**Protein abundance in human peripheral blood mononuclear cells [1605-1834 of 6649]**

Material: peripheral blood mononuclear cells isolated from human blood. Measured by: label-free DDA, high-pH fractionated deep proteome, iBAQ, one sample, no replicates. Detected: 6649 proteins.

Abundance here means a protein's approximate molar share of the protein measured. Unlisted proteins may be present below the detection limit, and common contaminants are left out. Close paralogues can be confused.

gene	protein_name	share (ppm)
CARD19	Caspase recruitment domain-containing protein 19	61
SAR1B	Small COPII coat GTPase SAR1B	61
LPXN	Leupaxin	61
DPP7	Dipeptidyl peptidase 2	61
CIAPIN1	Anamorsin	60
ARHGAP17	Rho GTPase-activating protein 17	60
NDUFB3	NADH dehydrogenase [ubiquinone] 1 beta subcomplex subunit 3	60
BCL2L13	Bcl-2-like protein 13	60
FKBP2	Peptidyl-prolyl cis-trans isomerase FKBP2	60
RTN3	Reticulon-3	60
VWA5A	von Willebrand factor A domain-containing protein 5A	60
FLNB	Filamin-B	60
TMBIM6	Bax inhibitor 1	60
CHP1	Calcineurin B homologous protein 1	60
NCKAP1L	Nck-associated protein 1-like	60
HLA-E	HLA class I histocompatibility antigen, alpha chain E	60
MTSS1	Protein MTSS 1	60
IAH1	Isoamyl acetate-hydrolyzing esterase 1 homolog	60
RAB5A	Ras-related protein Rab-5A	60
ARHGEF7	Rho guanine nucleotide exchange factor 7	60
SMARCC2	SWI/SNF complex subunit SMARCC2	59
GBE1	1,4-alpha-glucan-branching enzyme	59
LYN	Tyrosine-protein kinase Lyn	59
DPM1	Dolichol-phosphate mannosyltransferase subunit 1	59
GUSB	Beta-glucuronidase	59
SYPL1	Synaptophysin-like protein 1	59
ATE1	Arginyl-tRNA--protein transferase 1	59
SORD	Sorbitol dehydrogenase	59
DCTD	Deoxycytidylate deaminase	59
HK3	Hexokinase-3	59
SRM	Spermidine synthase	59
SERPINE2	Glia-derived nexin	59
NEK7	Serine/threonine-protein kinase Nek7	59
NDUFB6	NADH dehydrogenase [ubiquinone] 1 beta subcomplex subunit 6	58
ERAP1	Endoplasmic reticulum aminopeptidase 1	58
CBX5	Chromobox protein homolog 5	58
DCUN1D1	DCN1-like protein	58
RAB18	Ras-related protein Rab-18	58
UFD1	Ubiquitin recognition factor in ER-associated degradation protein 1	58
LRBA	Lipopolysaccharide-responsive and beige-like anchor protein	58
RAD21	Double-strand-break repair protein rad21 homolog	58
ECI1	Enoyl-CoA delta isomerase 1, mitochondrial	58
NT5C3A	Cytosolic 5'-nucleotidase 3A	58
CHCHD4	Mitochondrial intermembrane space import and assembly protein 40	58
MT-CYB	Cytochrome b	58
RPRD1B	Regulation of nuclear pre-mRNA domain-containing protein 1B	58
YKT6	Synaptobrevin homolog YKT6	58
RRAS	Ras-related protein R-Ras	58
COASY	Bifunctional coenzyme A synthase	58
CCDC91	Coiled-coil domain-containing protein 91	58
IRAG1	Inositol 1,4,5-triphosphate receptor associated 1	58
ISG15	Ubiquitin-like protein ISG15	58
CHMP4A	Charged multivesicular body protein 4a	58
PNPO	Pyridoxine-5'-phosphate oxidase	58
SLC16A3	Monocarboxylate transporter 4	58
G3BP2	Ras GTPase-activating protein-binding protein 2	58
UBE2O	(E3-independent) E2 ubiquitin-conjugating enzyme	57
SURF4	Surfeit locus protein 4	57
APOE	Apolipoprotein E	57
ZAP70	Tyrosine-protein kinase ZAP-70	57
NUCB1	Nucleobindin-1	57
IARS2	Isoleucine--tRNA ligase, mitochondrial	57
SERPINA3	Alpha-1-antichymotrypsin	57
ICAM2	Intercellular adhesion molecule 2	57
NIBAN1	Protein Niban 1	57
ZC3HAV1	Zinc finger CCCH-type antiviral protein 1	57
TAP1	Antigen peptide transporter 1	57
NOP10	H/ACA ribonucleoprotein complex subunit 3	57
DHRS4/DHRS4L1	Dehydrogenase/reductase SDR family member 4	57
ACIN1	Apoptotic chromatin condensation inducer in the nucleus	57
CDK5RAP3	CDK5 regulatory subunit-associated protein 3	56
MYADM	Myeloid-associated differentiation marker	56
BLOC1S2	Biogenesis of lysosome-related organelles complex 1 subunit 2	56
CYB5A	Cytochrome b5	56
PSMB6	Proteasome subunit beta type-6	56
SEPTIN5	Septin-5	56
SRSF4	Serine/arginine-rich splicing factor 4	56
TM9SF3	Transmembrane 9 superfamily member 3	56
CD33	Myeloid cell surface antigen CD33	56
PARVG	Gamma-parvin	56
SNX5	Sorting nexin-5	56
KPNA3	Importin subunit alpha-4	56
SNRNP200	U5 small nuclear ribonucleoprotein 200 kDa helicase	56
GLRX5	Glutaredoxin-related protein 5, mitochondrial	56
OXCT1	Succinyl-CoA:3-ketoacid coenzyme A transferase 1, mitochondrial	56
PPCS	Phosphopantothenate--cysteine ligase	56
UBA3	NEDD8-activating enzyme E1 catalytic subunit	56
ARHGEF2	Rho guanine nucleotide exchange factor 2	56
SCFD1	Sec1 family domain-containing protein 1	56
STX4	Syntaxin-4	56
ERLIN2	Erlin-2	55
PRPSAP2	Phosphoribosyl pyrophosphate synthase-associated protein 2	55
ASAP1	Arf-GAP with SH3 domain, ANK repeat and PH domain-containing protein 1	55
SDCBP	Syntenin-1	55
LPCAT3	Lysophospholipid acyltransferase 5	55
VPS26A	Vacuolar protein sorting-associated protein 26A	55
DOCK8	Dedicator of cytokinesis protein 8	55
OPTN	Optineurin	55
BCL2L1	Bcl-2-like protein 1	55
TKFC	Triokinase/FMN cyclase	55
MGMT	Methylated-DNA--protein-cysteine methyltransferase	55
SLC25A11	Mitochondrial 2-oxoglutarate/malate carrier protein	55
DTD1	D-aminoacyl-tRNA deacylase 1	55
EIF4A2	Eukaryotic initiation factor 4A-II	55
LST1	Leukocyte-specific transcript 1 protein	55
IMUP	Immortalization up-regulated protein	54
UBTF	Nucleolar transcription factor 1	54
FASN	Fatty acid synthase	54
LANCL1	Glutathione S-transferase LANCL1	54
DDX21	Nucleolar RNA helicase 2	54
DYNC1LI1	Cytoplasmic dynein 1 light intermediate chain 1	54
BCAP29	B-cell receptor-associated protein 29	54
OSTC	Oligosaccharyltransferase complex subunit OSTC	54
CD46	Membrane cofactor protein	54
RAB9A	Ras-related protein Rab-9A	54
MSRA	Mitochondrial peptide methionine sulfoxide reductase	54
HCK	Tyrosine-protein kinase HCK	54
CUTA	Protein CutA	54
PPID	Peptidyl-prolyl cis-trans isomerase D	53
C19orf53	Leydig cell tumor 10 kDa protein homolog	53
TTC1	Tetratricopeptide repeat protein 1	53
ATG12	Ubiquitin-like protein ATG12	53
CKAP5	Cytoskeleton-associated protein 5	53
DNPH1	5-hydroxymethyl-dUMP N-hydrolase	53
AP3D1	AP-3 complex subunit delta-1	53
GRPEL1	GrpE protein homolog 1, mitochondrial	53
QARS1	Glutamine--tRNA ligase	53
TIMM50	Mitochondrial import inner membrane translocase subunit TIM50	53
NUP50	Nuclear pore complex protein Nup50	53
DTYMK	Thymidylate kinase	53
SLC25A20	Mitochondrial carnitine/acylcarnitine carrier protein	53
HDAC1	Histone deacetylase 1	53
NAAA	N-acylethanolamine-hydrolyzing acid amidase	53
HDAC2	Histone deacetylase 2	52
RGS19	Regulator of G-protein signaling 19	52
CMTM6	CKLF-like MARVEL transmembrane domain-containing protein 6	52
U2AF1	Splicing factor U2AF 35 kDa subunit	52
PPM1G	Protein phosphatase 1G	52
NDUFS8	NADH dehydrogenase [ubiquinone] iron-sulfur protein 8, mitochondrial	52
ARFGAP2	ADP-ribosylation factor GTPase-activating protein 2	52
SMNDC1	Survival of motor neuron-related-splicing factor 30	52
VRK1	Serine/threonine-protein kinase VRK1	52
PPP6R3	Serine/threonine-protein phosphatase 6 regulatory subunit 3	52
MAPKAPK3	MAP kinase-activated protein kinase 3	52
AGTRAP	Type-1 angiotensin II receptor-associated protein	52
CDC5L	Cell division cycle 5-like protein	52
CBX1	Chromobox protein homolog 1	52
PIN4	Peptidyl-prolyl cis-trans isomerase NIMA-interacting 4	52
OGFR	Opioid growth factor receptor	52
STRN	Striatin	52
WIPF1	WAS/WASL-interacting protein family member 1	52
NUDCD2	NudC domain-containing protein 2	52
CPSF6	Cleavage and polyadenylation specificity factor subunit 6	52
EPRS1	Bifunctional glutamate/proline--tRNA ligase	52
DGKA	Diacylglycerol kinase alpha	51
TRIM58	E3 ubiquitin-protein ligase TRIM58	51
STT3A	Dolichyl-diphosphooligosaccharide--protein glycosyltransferase subunit STT3A	51
MPI	Mannose-6-phosphate isomerase	51
PTBP3	Polypyrimidine tract-binding protein 3	51
PSMD12	26S proteasome non-ATPase regulatory subunit 12	51
ADA2	Adenosine deaminase 2	51
IK	Protein Red	51
NAPG	Gamma-soluble NSF attachment protein	51
RUFY1	RUN and FYVE domain-containing protein 1	51
GAR1	H/ACA ribonucleoprotein complex subunit 1	51
UFL1	E3 UFM1-protein ligase 1	51
SLC25A12	Electrogenic aspartate/glutamate antiporter SLC25A12, mitochondrial	51
SNAPIN	SNARE-associated protein Snapin	51
ALDH6A1	Methylmalonate-semialdehyde/malonate-semialdehyde dehydrogenase [acylating], mitochondrial	51
ACBD3	Golgi resident protein GCP60	51
GLB1	Beta-galactosidase	51
ABCF1	ATP-binding cassette sub-family F member 1	51
DDB1	DNA damage-binding protein 1	51
STXBP3	Syntaxin-binding protein 3	50
PLG	Plasminogen	50
DDX19A/DDX19B	ATP-dependent RNA helicase DDX19A	50
MGST1	Microsomal glutathione S-transferase 1	50
AP1G1	AP-1 complex subunit gamma-1	50
TPR	Nucleoprotein TPR	50
DERA	Deoxyribose-phosphate aldolase	50
CAPRIN1	Caprin-1	50
PML	Protein PML	50
HRG	Histidine-rich glycoprotein	50
NIF3L1	NIF3-like protein 1	50
SAMM50	Sorting and assembly machinery component 50 homolog	50
ADISSP	Adipose-secreted signaling protein	50
HCFC1	Host cell factor 1	50
AHSA1	Activator of 90 kDa heat shock protein ATPase homolog 1	50
CNP	2',3'-cyclic-nucleotide 3'-phosphodiesterase	50
SH3GL1	Endophilin-A2	50
GNB4	Guanine nucleotide-binding protein subunit beta-4	50
PAIP1	Polyadenylate-binding protein-interacting protein 1	49
ANPEP	Aminopeptidase N	49
JPT2	Jupiter microtubule associated homolog 2	49
HDHD5	Haloacid dehalogenase-like hydrolase domain-containing 5	49
GMFB	Glia maturation factor beta	49
RAVER1	Ribonucleoprotein PTB-binding 1	49
ABHD16A	Phosphatidylserine lipase ABHD16A	49
DUSP23	Dual specificity protein phosphatase 23	49
FAM114A2	Protein FAM114A2	49
GPA33	Cell surface A33 antigen	49
CRYL1	Lambda-crystallin homolog	49
ENPP4	Bis(5'-adenosyl)-triphosphatase ENPP4	49
PITPNC1	Cytoplasmic phosphatidylinositol transfer protein 1	49
PSTPIP1	Proline-serine-threonine phosphatase-interacting protein 1	49
TRADD	Tumor necrosis factor receptor type 1-associated DEATH domain protein	48
PSME3	Proteasome activator complex subunit 3	48
STK26	Serine/threonine-protein kinase 26	48
MARS1	Methionine--tRNA ligase, cytoplasmic	48
LYAR	Cell growth-regulating nucleolar protein	48
AP2M1	AP-2 complex subunit mu	48
PSMF1	Proteasome inhibitor PI31 subunit	48
EEA1	Early endosome antigen 1	48
RELA	Transcription factor p65	48
MCFD2	Multiple coagulation factor deficiency protein 2	48
ANKRD44	Serine/threonine-protein phosphatase 6 regulatory ankyrin repeat subunit B	48
CTDSP1	Carboxy-terminal domain RNA polymerase II polypeptide A small phosphatase 1	48
NQO2	Ribosyldihydronicotinamide dehydrogenase [quinone]	48
MIEN1	Migration and invasion enhancer 1	48
HEBP1	Heme-binding protein 1	48
HOOK3	Protein Hook homolog 3	48
ATP6V1H	V-type proton ATPase subunit H	48
SLK	STE20-like serine/threonine-protein kinase	48
MIX23	Protein MIX23	48
GRK6	G protein-coupled receptor kinase 6	48
FAM98B	Protein FAM98B	48
POLR2J/POLR2J2/POLR2J3	DNA-directed RNA polymerase II subunit RPB11-a	47
YTHDF3	YTH domain-containing family protein 3	47
VAV1	Proto-oncogene vav	47
HSPH1	Heat shock protein 105 kDa	47